**APZ42_027031 Vitellogenin-1 in Daphnia magna**

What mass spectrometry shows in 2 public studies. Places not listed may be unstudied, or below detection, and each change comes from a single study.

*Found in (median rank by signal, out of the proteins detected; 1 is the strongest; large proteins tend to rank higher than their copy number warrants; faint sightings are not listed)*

whole organism	#150 of 2300 (1 study)
whole body	#480 of 4400 (1 study)
gut	#1300 of 5000 (1 study)